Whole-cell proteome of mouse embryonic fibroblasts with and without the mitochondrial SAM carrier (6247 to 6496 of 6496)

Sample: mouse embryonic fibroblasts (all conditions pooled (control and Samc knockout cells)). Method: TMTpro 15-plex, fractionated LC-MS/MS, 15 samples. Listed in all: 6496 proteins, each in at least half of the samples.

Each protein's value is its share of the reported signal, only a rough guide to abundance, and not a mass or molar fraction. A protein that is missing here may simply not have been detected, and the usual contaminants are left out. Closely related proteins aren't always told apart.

Ifnar1 [P33896]: 7.3 ppm; Zdhhc3 [Q8R173]: 7.3 ppm; Banp [Q8VBU8]: 7.2 ppm; Fancl [Q9CR14]: 7.2 ppm; Zfp111 [Q9R164]: 7.2 ppm; Rusf1 [Q91W34]: 7.1 ppm; Zfand1 [Q8BFR6]: 7.1 ppm; Rxrb [P28704]: 7.1 ppm; Slf2 [Q6P9P0]: 7.1 ppm; Ankrd13c [Q3UX43]: 7.1 ppm; Kif3c [O35066]: 7.1 ppm; Hacl1 [Q9QXE0]: 7.1 ppm; Abcb6 [Q9DC29]: 7.1 ppm; Fbxl3 [Q8C4V4]: 7 ppm; Zbtb33 [Q8BN78]: 7 ppm; Fancg [Q9EQR6]: 7 ppm; Timm29 [Q8BGX2]: 7 ppm; Tpgs1 [Q99MS8]: 7 ppm; Zbed6 [D2EAC2]: 7 ppm.
Dynlt3 [P56387]: 7 ppm; Ift70a1/Ift70b/Ift70a2 [Q99J38]: 7 ppm; Tep1 [P97499]: 7 ppm; Pltp [P55065]: 7 ppm; Dnajb5 [O89114]: 6.9 ppm; Tgfbr3 [O88393]: 6.9 ppm; Alg11 [Q3TZM9]: 6.9 ppm; Nckap5l [Q6GQX2]: 6.9 ppm; Il1rap [Q61730]: 6.8 ppm; Wwc1 [Q5SXA9]: 6.8 ppm; Yipf6 [Q8BR70]: 6.8 ppm; Dse [Q8BLI4]: 6.8 ppm; Mrpl48 [Q8JZS9]: 6.8 ppm; Gon7 [P0C8B4]: 6.7 ppm; Pabir1 [Q9DB52]: 6.7 ppm; Kansl2 [Q8BQR4]: 6.7 ppm; Relb [Q04863]: 6.7 ppm; Cmtm6 [Q9CZ69]: 6.7 ppm; Capn6 [O35646]: 6.7 ppm.
Cep44 [Q5HZK1]: 6.7 ppm; Aplf [Q9D842]: 6.7 ppm; Rnf6 [Q9DBU5]: 6.7 ppm; Sirt7 [Q8BKJ9]: 6.6 ppm; Pde5a [Q8CG03]: 6.6 ppm; Rad54l2 [Q99NG0]: 6.6 ppm; Rgs12 [Q8CGE9]: 6.6 ppm; Sh3d19 [Q91X43]: 6.6 ppm; Serpinb9b [Q9DAV6]: 6.5 ppm; Evl [P70429]: 6.5 ppm; Cdh11 [P55288]: 6.5 ppm; Myo10 [F8VQB6]: 6.5 ppm; Wdr76 [A6PWY4]: 6.5 ppm; Q91WD4 (UPF0415 protein C7orf25 homolog): 6.5 ppm; Rmnd5b [Q91YQ7]: 6.5 ppm; Rin3 [P59729]: 6.5 ppm; Bcl9 [Q9D219]: 6.5 ppm; Pld1 [Q9Z280]: 6.4 ppm; Ptprs [B0V2N1]: 6.4 ppm.
Kmt2e [Q3UG20]: 6.4 ppm; Q8VE95 (UPF0598 protein C8orf82 homolog): 6.4 ppm; Tspan3 [Q9QY33]: 6.4 ppm; Rpusd3 [Q14AI6]: 6.4 ppm; Pdpn [Q62011]: 6.4 ppm; Klhl26 [Q8BGY4]: 6.4 ppm; Ccnl2 [Q9JJA7]: 6.4 ppm; Tcp11l1 [Q8BTG3]: 6.4 ppm; Foxred1 [Q3TQB2]: 6.4 ppm; Mettl5 [Q8K1A0]: 6.4 ppm; Azi2 [Q9QYP6]: 6.4 ppm; E2f5 [Q61502]: 6.3 ppm; Mvb12b [Q6KAU4]: 6.3 ppm; Hid1 [Q8R1F6]: 6.3 ppm; Usf1 [Q61069]: 6.3 ppm; Ccdc85c [E9Q6B2]: 6.3 ppm; Gps2 [Q921N8]: 6.3 ppm; Prkd3 [Q8K1Y2]: 6.3 ppm; Rnf10 [Q3UIW5]: 6.2 ppm.
Eml2 [Q7TNG5]: 6.2 ppm; Znhit2 [Q9QY66]: 6.2 ppm; Dync2i1 [Q8C761]: 6.2 ppm; Zfp871 [G5E905]: 6.2 ppm; Smyd4 [Q8BTK5]: 6.2 ppm; Fam171a1 [A2ATK9]: 6.1 ppm; F11r [O88792]: 6.1 ppm; Akt3 [Q9WUA6]: 6.1 ppm; Ap5z1 [Q3U829]: 6.1 ppm; Ctnnbip1 [Q9JJN6]: 6.1 ppm; Acacb [E9Q4Z2]: 6.1 ppm; Lin52 [Q8CD94]: 6.1 ppm; Fam98c [E9PYD1]: 6 ppm; Gpc1 [Q9QZF2]: 6 ppm; Cdc26 [Q99JP4]: 6 ppm; Bnc2 [Q8BMQ3]: 6 ppm; Gfod1 [Q3UHD2]: 6 ppm; Ddx11 [Q6AXC6]: 6 ppm; Slc25a51 [Q5HZI9]: 6 ppm.
Arf3 [P61205]: 6 ppm; Ggt7 [Q99JP7]: 6 ppm; Guf1 [Q8C3X4]: 6 ppm; Naa38 [Q9D2U5]: 5.9 ppm; Gpcpd1 [Q8C0L9]: 5.9 ppm; Vangl1 [Q80Z96]: 5.9 ppm; Nemp1 [Q6ZQE4]: 5.9 ppm; Plat [P11214]: 5.9 ppm; Pex10 [B1AUE5]: 5.9 ppm; Znf48 [Q3US17]: 5.9 ppm; Rtel1 [Q0VGM9]: 5.9 ppm; Arhgap19 [Q8BRH3]: 5.8 ppm; Mef2d/Mef2c/Mef2a [Q63943]: 5.8 ppm; Ice2 [Q3UZ18]: 5.8 ppm; Rbm47 [Q91WT8]: 5.8 ppm; Map3k19 [E9Q3S4]: 5.8 ppm; Miga2 [Q8BK03]: 5.8 ppm; Comtd1 [Q8BIG7]: 5.8 ppm; Ilrun [Q3TT38]: 5.7 ppm.
Ldb3 [Q9JKS4]: 5.7 ppm; Zranb3 [Q6NZP1]: 5.7 ppm; Sall2 [Q9QX96]: 5.6 ppm; Cdh3/Cdh1 [P10287]: 5.6 ppm; Zfp292 [Q9Z2U2]: 5.6 ppm; Sp3 [O70494]: 5.6 ppm; Anapc10 [Q8K2H6]: 5.5 ppm; Nfatc3 [P97305]: 5.5 ppm; Bora [Q8BS90]: 5.5 ppm; Rufy3 [Q9D394]: 5.5 ppm; B4galnt1 [Q09200]: 5.5 ppm; Igfbp4 [P47879]: 5.4 ppm; Lrig2 [Q52KR2]: 5.4 ppm; Rxylt1 [Q8VDX6]: 5.4 ppm; Exd2 [Q8VEG4]: 5.4 ppm; Col10a1 [Q05306]: 5.4 ppm; Gprasp3 [Q6PB60]: 5.4 ppm; Llgl2 [Q3TJ91]: 5.4 ppm; Lyrm7 [Q9DA03]: 5.4 ppm.
Cbfa2t2/Cbfa2t3 [O70374]: 5.4 ppm; Ireb2 [Q811J3]: 5.4 ppm; Cuedc1 [Q8R3V6]: 5.3 ppm; Mapk8ip3 [Q9ESN9]: 5.3 ppm; Nek1 [P51954]: 5.3 ppm; Myo19 [Q5SV80]: 5.3 ppm; Ralgapa2 [A3KGS3]: 5.3 ppm; Zfp512b [Q6PHP4]: 5.2 ppm; Bnip3l [Q9Z2F7]: 5.2 ppm; Btbd2 [E9PUS2]: 5.2 ppm; Prkd1 [Q62101]: 5.2 ppm; Dazap2 [Q9DCP9]: 5.2 ppm; Gli2 [Q0VGT2]: 5.1 ppm; Rabgap1l [A6H6A9]: 5.1 ppm; Hmbox1 [Q8BJA3]: 5.1 ppm; Aebp2 [Q9Z248]: 5.1 ppm; Spg7 [Q3ULF4]: 5.1 ppm; Adnp2 [Q8CHC8]: 5.1 ppm; Znf827 [Q505G8]: 5 ppm.
Polq [Q8CGS6]: 5 ppm; Adcy6/Adcy5 [Q01341]: 5 ppm; Fahd1 [Q8R0F8]: 5 ppm; Ift43 [Q9DA69]: 4.9 ppm; Dhrsx [Q8VBZ0]: 4.9 ppm; Rnpc3 [Q3UZ01]: 4.9 ppm; Kctd9 [Q80UN1]: 4.9 ppm; Als2cl [Q60I26]: 4.9 ppm; Ash1l [Q99MY8]: 4.9 ppm; Dcp1b [Q3U564]: 4.7 ppm; Habp4 [Q9JKS5]: 4.7 ppm; Nckipsd [Q9ESJ4]: 4.6 ppm; Chd9 [Q8BYH8]: 4.6 ppm; Hebp2 [Q9WU63]: 4.6 ppm; Nat2/Nat3/Nat1 [P50295]: 4.6 ppm; Pign [Q9R1S3]: 4.6 ppm; Ints15 [Q8BGA7]: 4.6 ppm; Evi5l [H3BKQ3]: 4.5 ppm; Usb1 [Q91W78]: 4.5 ppm.
Ubn1 [Q4G0F8]: 4.5 ppm; Adcy3 [Q8VHH7]: 4.5 ppm; Pigg [D3Z3Y1]: 4.5 ppm; Rrad [O88667]: 4.5 ppm; Adss1 [P28650]: 4.5 ppm; Arhgap12 [Q8C0D4]: 4.5 ppm; Irgm2 [A0A140LIF8]: 4.4 ppm; Pgap1 [Q3UUQ7]: 4.4 ppm; Ttc17 [E9PVB5]: 4.4 ppm; Fchsd2 [Q3USJ8]: 4.4 ppm; Txlnb [Q8VBT1]: 4.4 ppm; Gspt2 [Q149F3]: 4.3 ppm; Apol9a [Q8VDU3]: 4.3 ppm; Hsd17b8 [P50171]: 4.3 ppm; Rnf19a [P50636]: 4.3 ppm; Nme6 [O88425]: 4.2 ppm; Zcrb1 [Q9CZ96]: 4.2 ppm; Mtm1 [Q9Z2C5]: 4.2 ppm; Mapkapk3 [Q3UMW7]: 4.1 ppm.
Pfkfb2 [P70265]: 4.1 ppm; Pcbp3 [P57722]: 4.1 ppm; Pagr1a [Q99L02]: 4.1 ppm; Meak7 [Q8K0P3]: 4.1 ppm; Ppp1r35 [Q9D8C8]: 4.1 ppm; Mex3d [Q3UE17]: 4 ppm; Pdss2 [Q33DR3]: 4 ppm; Neurl4 [Q5NCX5]: 4 ppm; Snapc1 [Q8K0S9]: 4 ppm; Zfyve27 [Q3TXX3]: 4 ppm; Chst12 [Q99LL3]: 3.9 ppm; Vav2 [Q60992]: 3.9 ppm; Rap2a [Q80ZJ1]: 3.8 ppm; Abcc5 [Q9R1X5]: 3.8 ppm; C2cd2l [Q80X80]: 3.7 ppm; Fam241a [Q9CZL2]: 3.7 ppm; Arl10 [Q9QXJ4]: 3.6 ppm; Vipas39 [Q8BGQ1]: 3.6 ppm; R3hdm4 [Q4VBF2]: 3.6 ppm.
Thbd [P15306]: 3.6 ppm; Lrrk1 [Q3UHC2]: 3.5 ppm; Insr [P15208]: 3.5 ppm; Ankrd10 [Q99LW0]: 3.4 ppm; Cdr2 [P97817]: 3.3 ppm; C2cd5 [Q7TPS5]: 3.3 ppm; Sgce [O70258]: 3.3 ppm; Spire1 [Q52KF3]: 3.2 ppm; Ca5b [Q9QZA0]: 3.2 ppm; Prdm5 [Q9CXE0]: 3.2 ppm; Ltbr [P50284]: 3.2 ppm; Il3ra [P26952]: 3.1 ppm; Dennd2c [Q6P9P8]: 3.1 ppm; Renbp [P82343]: 3.1 ppm; Efcab7 [Q8VDY4]: 3 ppm; Nynrin [Q5DTZ0]: 3 ppm; Fam8a1 [Q3URQ4]: 2.9 ppm; Hps5 [P59438]: 2.9 ppm; Ccdc141 [E9Q8Q6]: 2.7 ppm.
Mapkbp1 [Q6NS57]: 2.6 ppm; Zkscan3 [Q91VW9]: 2.6 ppm; Alg8 [Q6P8H8]: 2.6 ppm; Baiap2l1 [Q9DBJ3]: 2.6 ppm; Mgat4b [Q812F8]: 2.6 ppm; Plekha3 [Q9ERS4]: 2.4 ppm; Inpp5e [Q9JII1]: 2.3 ppm; Crbn [Q8C7D2]: 2.2 ppm; Atf6b [O35451]: 2.1 ppm; Znf219 [Q6IQX8]: 2 ppm; Fuca2 [Q99KR8]: 1.8 ppm; Snx24 [Q9CRB0]: 1.8 ppm; Frmd5 [Q6P5H6]: 1.7 ppm; Daam2 [Q80U19]: 1.7 ppm; Zfhx4 [Q9JJN2]: 1.6 ppm; Ssbp1 [Q9CYR0]: 1.6 ppm; Usp20 [Q8C6M1]: 1.6 ppm; Mnd1 [Q8K396]: 1.5 ppm; Rex1bd [Q9CYZ6]: 1.4 ppm.
Armc9 [Q9D2I5]: 1.3 ppm; Ric1 [Q69ZJ7]: 1.3 ppm; Cript [O70333]: 0.92 ppm.